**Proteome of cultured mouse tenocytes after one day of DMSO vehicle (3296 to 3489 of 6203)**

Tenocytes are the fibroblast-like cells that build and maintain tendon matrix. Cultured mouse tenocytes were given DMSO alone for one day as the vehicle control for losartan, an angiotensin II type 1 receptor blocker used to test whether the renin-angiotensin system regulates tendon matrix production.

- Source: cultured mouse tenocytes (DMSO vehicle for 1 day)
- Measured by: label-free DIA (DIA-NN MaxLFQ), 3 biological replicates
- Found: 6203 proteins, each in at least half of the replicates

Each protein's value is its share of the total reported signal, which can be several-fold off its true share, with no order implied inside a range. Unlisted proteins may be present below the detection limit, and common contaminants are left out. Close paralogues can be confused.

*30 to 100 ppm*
- Abcb1b (ATP-dependent translocase ABCB1) [P06795]
- Abl1 (Tyrosine-protein kinase ABL1) [P00520]
- Acacb (Acetyl-CoA carboxylase 2) [E9Q4Z2]
- Ado (2-aminoethanethiol dioxygenase) [Q6PDY2]
- Afg3l1 (Mitochondrial inner membrane m-AAA protease component AFG3L1) [Q920A7]
- Amdhd2 (N-acetylglucosamine-6-phosphate deacetylase) [Q8JZV7]
- Antxr2 (Anthrax toxin receptor 2) [Q6DFX2]
- Arfip2 (Arfaptin-2) [Q8K221]
- Arhgef18 (Rho guanine nucleotide exchange factor 18) [Q6P9R4]
- Arid1a (AT-rich interactive domain-containing protein 1A) [A2BH40]
- Armc10 (Armadillo repeat-containing protein 10) [Q9D0L7]
- Arpp19 (cAMP-regulated phosphoprotein 19) [P56212]
- Ascc2 (Activating signal cointegrator 1 complex subunit 2) [Q91WR3]
- Ate1 (Arginyl-tRNA--protein transferase 1) [Q9Z2A5]
- Atf7ip (Activating transcription factor 7-interacting protein 1) [Q7TT18]
- Bcl7c (B-cell CLL/lymphoma 7 protein family member C) [O08664]
- Bmp2k (BMP-2-inducible protein kinase) [Q91Z96]
- Bysl (Bystin) [O54825]
- Camk1 (Calcium/calmodulin-dependent protein kinase type 1) [Q91YS8]
- Carmil1 (F-actin-uncapping protein LRRC16A) [Q6EDY6]
- Casr (Extracellular calcium-sensing receptor) [Q9QY96]
- Cbr4 (3-oxoacyl-[acyl-carrier-protein] reductase) [Q91VT4]
- Ccna2 (Cyclin-A2) [P51943]
- Ccnt1 (Cyclin-T1) [Q9QWV9]
- Cdc34 (Ubiquitin-conjugating enzyme E2 R1) [Q8CFI2]
- Chmp6 (Charged multivesicular body protein 6) [P0C0A3]
- Chmp7 (Charged multivesicular body protein 7) [Q8R1T1]
- Cisd2 (CDGSH iron-sulfur domain-containing protein 2) [Q9CQB5]
- Commd7 (COMM domain-containing protein 7) [Q8BG94]
- Cpd (Carboxypeptidase D) [O89001]
- Cr1l (Complement component receptor 1-like protein) [Q64735]
- Cript (Cysteine-rich PDZ-binding protein) [O70333]
- Csnk1e (Casein kinase I isoform epsilon) [Q9JMK2]
- Ctdp1 (RNA polymerase II subunit A C-terminal domain phosphatase) [Q7TSG2]
- Cwc22 (Pre-mRNA-splicing factor CWC22 homolog) [Q8C5N3]
- Cwf19l2 (CWF19-like protein 2) [Q8BG79]
- Dck (Deoxycytidine kinase) [P43346]
- Dcun1d4 (DCN1-like protein 4) [Q8CCA0]
- Diaph3 (Protein diaphanous homolog 3) [Q9Z207]
- Dip2a (Disco-interacting protein 2 homolog A) [Q8BWT5]
- Dmac1 (Distal membrane-arm assembly complex protein 1) [Q9CQ00]
- Ecsit (Evolutionarily conserved signaling intermediate in Toll pathway, mitochondrial) [Q9QZH6]
- Emc4 (ER membrane protein complex subunit 4) [Q9CZX9]
- Epm2aip1 (EPM2A-interacting protein 1) [Q8VEH5]
- Ercc6l (DNA excision repair protein ERCC-6-like) [Q8BHK9]
- Exosc6 (Exosome complex component MTR3) [Q8BTW3]
- Fcho2 (F-BAR domain only protein 2) [Q3UQN2]
- Fez2 (Fasciculation and elongation protein zeta-2) [Q6TYB5]
- Fmod (Fibromodulin) [P50608]
- Foxk1 (Forkhead box protein K1) [P42128]
- Fyttd1 (UAP56-interacting factor) [Q91Z49]
- Galnt18 (Polypeptide N-acetylgalactosaminyltransferase 18) [Q8K1B9]
- Gatad2b (Transcriptional repressor p66-beta) [Q8VHR5]
- Gfm2 (Ribosome-releasing factor 2, mitochondrial) [Q8R2Q4]
- Gga2 (ADP-ribosylation factor-binding protein GGA2) [Q6P5E6]
- Gipc1 (PDZ domain-containing protein GIPC1) [Q9Z0G0]
- Grk2 (Beta-adrenergic receptor kinase 1) [Q99MK8]
- Hdac4 (Histone deacetylase 4) [Q6NZM9]
- Hdac6 (Protein deacetylase HDAC6) [Q9Z2V5]
- Hdhd2 (Haloacid dehalogenase-like hydrolase domain-containing protein 2) [Q3UGR5]
- Hgsnat (Heparan-alpha-glucosaminide N-acetyltransferase) [Q3UDW8]
- Hs1bp3 (HCLS1-binding protein 3) [Q3TC93]
- Hsdl2 (Hydroxysteroid dehydrogenase-like protein 2) [Q2TPA8]
- Htra2 (Serine protease HTRA2, mitochondrial) [Q9JIY5]
- Ipo11 (Importin-11) [Q8K2V6]
- Isca1 (Iron-sulfur cluster assembly 1 homolog, mitochondrial) [Q9D924]
- Itm2c (Integral membrane protein 2C) [Q91VK4]
- Jam3 (Junctional adhesion molecule C) [Q9D8B7]
- Kcnj2 (Inward rectifier potassium channel 2) [P35561]
- Kdm3b (Lysine-specific demethylase 3B) [Q6ZPY7]
- Kif2c (Kinesin-like protein KIF2C) [Q922S8]
- Klhl9 (Kelch-like protein 9) [Q6ZPT1]
- Lama5 (Laminin subunit alpha-5) [Q61001]
- Lats1 (Serine/threonine-protein kinase LATS1) [Q8BYR2]
- Lemd3 (Inner nuclear membrane protein Man1) [Q9WU40]
- Lonp2 (Lon protease homolog 2, peroxisomal) [Q9DBN5]
- Lsm14b (Protein LSM14 homolog B) [Q8CGC4]
- Mark3 (MAP/microtubule affinity-regulating kinase 3) [Q03141]
- Mastl (Serine/threonine-protein kinase greatwall) [Q8C0P0]
- Meak7 (MTOR-associated protein MEAK7) [Q8K0P3]
- Mettl21A (Protein N-lysine methyltransferase METTL21A) [Q9CQL0]
- Mob3a (MOB kinase activator 3A) [Q8BSU7]
- Mrpl16 (Large ribosomal subunit protein uL16m) [Q99N93]
- Mrpl21 (Large ribosomal subunit protein bL21m) [Q9D1N9]
- Mrpl27 (Large ribosomal subunit protein bL27m) [Q99N92]
- Mrpl58 (Large ribosomal subunit protein mL62) [Q8R035]
- Mrps24 (Small ribosomal subunit protein uS3m) [Q9CQV5]
- Mrps28 (Small ribosomal subunit protein bS1m) [Q9CY16]
- Mrtfa (Myocardin-related transcription factor A) [Q8K4J6]
- Mtmr10 (Myotubularin-related protein 10) [Q7TPM9]
- Napg (Gamma-soluble NSF attachment protein) [Q9CWZ7]
- Nbea (Neurobeachin) [Q9EPN1]
- Ncor2 (Nuclear receptor corepressor 2) [Q9WU42]
- Ndufv2 (NADH dehydrogenase [ubiquinone] flavoprotein 2, mitochondrial) [Q9D6J6]
- Nelfa (Negative elongation factor A) [Q8BG30]
- Nfkb1 (Nuclear factor NF-kappa-B p105 subunit) [P25799]
- Nubp2 (Cytosolic Fe-S cluster assembly factor NUBP2) [Q9R061]
- Nudt2 (Bis(5'-nucleosyl)-tetraphosphatase [asymmetrical]) [P56380]
- Os9 (Protein OS-9) [Q8K2C7]
- Osbpl8 (Oxysterol-binding protein-related protein 8) [B9EJ86]
- Oxr1 (Oxidation resistance protein 1) [Q4KMM3]
- Pbrm1 (Protein polybromo-1) [Q8BSQ9]
- Pcid2 (PCI domain-containing protein 2) [Q8BFV2]
- Pde6d (Retinal rod rhodopsin-sensitive cGMP 3',5'-cyclic phosphodiesterase subunit delta) [O55057]
- Phc2 (Polyhomeotic-like protein 2) [Q9QWH1]
- Pik3r2 (Phosphatidylinositol 3-kinase regulatory subunit beta) [O08908]
- Pkn1 (Serine/threonine-protein kinase N1) [P70268]
- Plgrkt (Plasminogen receptor (KT)) [Q9D3P8]
- Pmvk (Phosphomevalonate kinase) [Q9D1G2]
- Poglut3 (Protein O-glucosyltransferase 3) [G5E897]
- Polr1a (DNA-directed RNA polymerase I subunit RPA1) [O35134]
- Ppp2r5a (Serine/threonine-protein phosphatase 2A 56 kDa regulatory subunit alpha isoform) [Q6PD03]
- Ppwd1 (Peptidylprolyl isomerase domain and WD repeat-containing protein 1) [Q8CEC6]
- Prrc2b (Protein PRRC2B) [Q7TPM1]
- Pter (N-acetyltaurine hydrolase) [Q60866]
- Ptges2 (Prostaglandin E synthase 2) [Q8BWM0]
- Ptp4a1 (Protein tyrosine phosphatase type IVA 1) [Q63739]
- Ptpmt1 (Phosphatidylglycerophosphatase and protein-tyrosine phosphatase 1) [Q66GT5]
- Rb1cc1 (RB1-inducible coiled-coil protein 1) [Q9ESK9]
- Rdh10 (Retinol dehydrogenase 10) [Q8VCH7]
- Reck (Reversion-inducing cysteine-rich protein with Kazal motifs) [Q9Z0J1]
- Rhoc (Rho-related GTP-binding protein RhoC) [Q62159]
- Rnf213 (E3 ubiquitin-protein ligase RNF213) [E9Q555]
- Rp2 (Protein XRP2) [Q9EPK2]
- Scrn3 (Secernin-3) [Q3TMH2]
- Serinc1 (Serine incorporator 1) [Q9QZI8]
- Setdb1 (Histone-lysine N-methyltransferase SETDB1) [O88974]
- Sil1 (Nucleotide exchange factor SIL1) [Q9EPK6]
- Slc1a4 (Neutral amino acid transporter A) [O35874]
- Slc27a4 (Long-chain fatty acid transport protein 4) [Q91VE0]
- Slc39a6 (Zinc transporter ZIP6) [Q8C145]
- Spr (Sepiapterin reductase) [Q64105]
- Srsf10 (Serine/arginine-rich splicing factor 10) [Q9R0U0]
- Stat6 (Signal transducer and transcription activator 6) [P52633]
- Supv3l1 (ATP-dependent RNA helicase SUPV3L1, mitochondrial) [Q80YD1]
- Syne2 (Nesprin-2) [Q6ZWQ0]
- Tbc1d10a (TBC1 domain family member 10A) [P58802]
- Tbc1d13 (TBC1 domain family member 13) [Q8R3D1]
- Tbc1d2b (TBC1 domain family member 2B) [Q3U0J8]
- Tmed1 (Transmembrane emp24 domain-containing protein 1) [Q3V009]
- Tpx2 (Targeting protein for Xklp2) [A2APB8]
- Trabd (TraB domain-containing protein) [Q99JY4]
- Trappc1 (Trafficking protein particle complex subunit 1) [Q5NCF2]
- Trmt10c (tRNA methyltransferase 10 homolog C) [Q3UFY8]
- Ttc27 (Tetratricopeptide repeat protein 27) [Q8CD92]
- Ubr7 (Putative E3 ubiquitin-protein ligase UBR7) [Q8BU04]
- Ugcg (Ceramide glucosyltransferase) [O88693]
- Uqcc1 (Ubiquinol-cytochrome c reductase complex assembly factor 1) [Q9CWU6]
- Uri1 (Unconventional prefoldin RPB5 interactor) [Q3TLD5]
- Urod (Uroporphyrinogen decarboxylase) [P70697]
- Usp39 (Ubiquitin carboxyl-terminal hydrolase 39) [Q3TIX9]
- Usp48 (Ubiquitin carboxyl-terminal hydrolase 48) [Q3V0C5]
- Utp15 (U3 small nucleolar RNA-associated protein 15 homolog) [Q8C7V3]
- Vipas39 (Spermatogenesis-defective protein 39 homolog) [Q8BGQ1]
- Vps39 (Vam6/Vps39-like protein) [Q8R5L3]
- Vps41 (Vacuolar protein sorting-associated protein 41 homolog) [Q5KU39]
- Wdr3 (WD repeat-containing protein 3) [Q8BHB4]
- Wdr47 (WD repeat-containing protein 47) [Q8CGF6]
- Znf622 (Cytoplasmic 60S subunit biogenesis factor ZNF622) [Q91VY9]
- Zswim8 (Zinc finger SWIM domain-containing protein 8) [Q3UHH1]
- Zwint (Outer kinetochore KNL1 complex subunit ZWINT) [Q9CQU5]

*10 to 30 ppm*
- Arhgef12 (Rho guanine nucleotide exchange factor 12) [Q8R4H2]
- Arpc5l (Actin-related protein 2/3 complex subunit 5-like protein) [Q9D898]
- Atrn (Attractin) [Q9WU60]
- Cdc42bpa (Serine/threonine-protein kinase MRCK alpha) [Q3UU96]
- Cp (Ceruloplasmin) [Q61147]
- Cyth3 (Cytohesin-3) [O08967]
- Dpcd (Protein DPCD) [Q8BPA8]
- Erlec1 (Endoplasmic reticulum lectin 1) [Q8VEH8]
- Fah (Fumarylacetoacetase) [P35505]
- Gcc1 (GRIP and coiled-coil domain-containing protein 1) [Q9D4H2]
- Gpkow (G-patch domain and KOW motifs-containing protein) [Q56A08]
- Hbs1l (HBS1-like protein) [Q69ZS7]
- Hspbp1 (Hsp70-binding protein 1) [Q99P31]
- Igsf8 (Immunoglobulin superfamily member 8) [Q8R366]
- Ints1 (Integrator complex subunit 1) [Q6P4S8]
- Kctd5 (BTB/POZ domain-containing protein KCTD5) [Q8VC57]
- Man1b1 (Endoplasmic reticulum mannosyl-oligosaccharide 1,2-alpha-mannosidase) [A2AJ15]
- Mcam (Cell surface glycoprotein MUC18) [Q8R2Y2]
- Ndufa4 (Cytochrome c oxidase subunit NDUFA4) [Q62425]
- Ndufaf4 (NADH dehydrogenase [ubiquinone] 1 alpha subcomplex assembly factor 4) [Q9D1H6]
- Nedd1 (Protein NEDD1) [P33215]
- Nmral1 (NmrA-like family domain-containing protein 1) [Q8K2T1]
- Pggt1b (Geranylgeranyl transferase type-1 subunit beta) [Q8BUY9]
- Pigk (GPI-anchor transamidase) [Q9CXY9]
- Ppp2r2d (Serine/threonine-protein phosphatase 2A 55 kDa regulatory subunit B delta isoform) [Q925E7]
- Rabep2 (Rab GTPase-binding effector protein 2) [Q91WG2]
- Raet1d (Retinoic acid early-inducible protein 1-delta) [Q9JI58]
- Rhod (Rho-related GTP-binding protein RhoD) [P97348]
- Samd4b (Protein Smaug homolog 2) [Q80XS6]
- Sdc2 (Syndecan-2) [P43407]
- Smarcd1 (SWI/SNF-related matrix-associated actin-dependent regulator of chromatin subfamily D member 1) [Q61466]
- Trappc9 (Trafficking protein particle complex subunit 9) [Q3U0M1]
- Trip13 (Pachytene checkpoint protein 2 homolog) [Q3UA06]